# Lysophospholipid acyltransferase 5 (LPCAT3) in Bos taurus [G8JL05]

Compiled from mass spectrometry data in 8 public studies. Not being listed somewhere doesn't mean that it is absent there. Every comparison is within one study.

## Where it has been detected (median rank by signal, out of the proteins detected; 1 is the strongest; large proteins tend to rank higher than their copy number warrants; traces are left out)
- 4-6 cell embryo  #860 of 1600 (1 study)
- blastocyst  #1100 of 2300 (1 study)
- embryo  #1000 of 1700 (1 study)
- kidney  #1900 of 5200 (1 study)
- cumulus cells  #1300 of 2100 (1 study)
- granulosa cells  #2200 of 4100 (1 study)
- myoblasts  #3000 of 4800 (1 study)

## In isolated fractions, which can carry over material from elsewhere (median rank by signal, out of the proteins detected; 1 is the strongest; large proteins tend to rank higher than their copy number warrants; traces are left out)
- heart, mitochondria  #590 of 3500 (1 study)